== Homo sapiens Proteasome subunit beta type-11 (PSMB11) ==

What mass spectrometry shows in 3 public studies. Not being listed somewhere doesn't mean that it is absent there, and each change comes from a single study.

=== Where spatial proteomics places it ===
  nucleus | NCI-H727 cells

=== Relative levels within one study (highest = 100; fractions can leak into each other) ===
  G-361 cells 100, RPMI-7951 cells 79, SH-4 cells 60, SK-MEL-3 cells 55, down to A375 cells 48

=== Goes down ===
  formalin-fixed paraffin-embedded liver tissue from patients with hepatocellular carcinoma; lymphocyte-rich hepatocellular carcinoma vs adjacent normal tissue: 2.5× (n=13)